Title: Saccharomyces cerevisiae HEM1 5-aminolevulinate synthase, mitochondrial [P09950]

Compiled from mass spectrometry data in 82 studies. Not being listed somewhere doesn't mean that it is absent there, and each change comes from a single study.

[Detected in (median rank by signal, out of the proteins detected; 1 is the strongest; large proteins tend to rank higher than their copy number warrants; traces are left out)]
- colonies; #780 of 2500 (1 study)
- cultured cells; #960 of 3300 (66 studies, middle half 710 to 1100)

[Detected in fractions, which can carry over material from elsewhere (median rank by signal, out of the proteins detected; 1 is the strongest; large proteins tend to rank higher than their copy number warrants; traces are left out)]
- cultured cells, 3,000 g pellet; #180 of 3900 (1 study)
- cultured cells, 1,000 g pellet; #180 of 3900 (1 study)
- cultured cells, mitochondria; #340 of 2700 (6 studies, 64 to 720)
- cultured cells, nucleus; #400 of 3400 (2 studies, 340 to 470)
- cultured cells, 6,000 g pellet; #520 of 4000 (1 study)
- cultured cells, soluble fraction; #510 of 2700 (1 study)
- cultured cells, vacuoles; #520 of 2000 (2 studies, 500 to 540)
- cultured cells, chromatin; #900 of 4000 (1 study)

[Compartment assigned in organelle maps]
- mitochondrion; yeast cells

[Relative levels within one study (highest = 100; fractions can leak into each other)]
- fractions of cultured cells: whole 100, ER membranes, Rtn1 immunoisolation 35, carbonate-washed membranes 27, crude membranes 25
- fractions of cultured cells: 3,000 g pellet 100, 1,000 g pellet 90, 6,000 g pellet 22, 12,000 g pellet 1

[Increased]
- 2 h recovery vs YPE growth, wild type [Saccharomyces cerevisiae cells]: 1.9× (n=3)
- tif51A-3 eIF5A mutant vs wild-type, both at 25°C [Saccharomyces cerevisiae BY4741 cells grown in YPD]: 1.6× (n=3)
- antimycin A vs no antimycin A, 20 h glucose starvation [haploid Saccharomyces cerevisiae cells grown in SCD medium]: 2.1× (n=4)

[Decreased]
- tunicamycin (4 h) vs untreated [wild-type Saccharomyces cerevisiae cells grown in SCD medium]: 2.6× (n=4)
- tunicamycin (4 h) vs untreated, in rpn4 deletion cells [wild-type Saccharomyces cerevisiae cells grown in SCD medium]: 2× (n=4)
- 46 °C for 30 min vs 25 °C [soluble fraction of Saccharomyces cerevisiae cultures]: 4.3× (n=3)
- nitrogen limitation (C/N 30) vs carbon limitation [Saccharomyces cerevisiae chemostat cultures at dilution rate 0.2 per hour]: 1.3× (n=2)
- nitrogen limitation (C/N 50) vs carbon limitation [Saccharomyces cerevisiae chemostat cultures at dilution rate 0.2 per hour]: 1.7× (n=2)
- NatB catalytic subunit (naa20) knockout vs wild type, both in synthetic complete medium at 30 °C [BY4741 yeast cells]: 2× (n=4)
- NatA knockout vs wild type, both grown on glycerol [BY4741 yeast cells]: 2.2× (n=3)
- 12 °C vs 30 °C [Saccharomyces cerevisiae bioethanol strain Ethanol Red grown in anaerobic glucose-limited chemostats]: 3.8× (n=3)
- ups1Δ vs wild type [Saccharomyces cerevisiae cells grown in synthetic complete glucose medium]: 2× (n=4)
- 4 h at 37 °C vs 25 °C, wild type [BY4741 yeast cells grown in glycerol medium]: 3.2× (n=4)
- 2 h glycerol at 37°C vs glucose, wild type [Saccharomyces cerevisiae BY4741 cells]: 1.7× (n=4)
- 2 ug/ml tunicamycin (3 h) vs untreated [whole-cell homogenate of Saccharomyces cerevisiae (strain SSY122) cells grown in SCD medium]: 2.4× (n=3)
- oleate vs glucose as carbon source [whole cells of Saccharomyces cerevisiae strain BY4741]: 2.3× (n=4)
- glucose starvation in SC medium for 20 h vs exponential growth in glucose medium [haploid Saccharomyces cerevisiae cells grown in SCD medium]: 2.2× (n=4)
- prior heat shock vs no heat shock, 1 h glucose starvation [haploid Saccharomyces cerevisiae cells grown in SCD medium]: 3.1× (n=4)
- prior heat shock vs no heat shock, 20 h glucose starvation [haploid Saccharomyces cerevisiae cells grown in SCD medium]: 2.9× (n=4)
- prior heat shock vs no heat shock, 1 h glucose starvation with antimycin A [haploid Saccharomyces cerevisiae cells grown in SCD medium]: 1.8× (n=4)
- 37 °C vs 23 °C in wild type [mitochondria isolated from Saccharomyces cerevisiae YPH499 cells]: 3.6× (n=4)

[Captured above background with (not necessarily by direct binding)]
- FLAG-tagged Jlp2 pull-down vs HA-tagged Jlp2 control [anti-FLAG pull-downs from Saccharomyces cerevisiae cells]: 17× (n=4)

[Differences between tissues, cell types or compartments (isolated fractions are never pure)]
- Elo3-isolated ER membranes vs whole cell lysate [Saccharomyces cerevisiae cells expressing Elo3 bait grown in SCD complete medium]: 1.7× lower (n=3)
- Rtn1-isolated ER membranes vs whole cell lysate [Saccharomyces cerevisiae cells expressing Rtn1 bait grown in SCD complete medium]: 1.7× lower (n=3)

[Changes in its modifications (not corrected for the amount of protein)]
- S12 phosphorylation (P09950): nitrogen starvation vs exponential growth, wild type [Saccharomyces cerevisiae wild-type cells grown in synthetic dextrose complete medium]: 4.5× lower (n=6)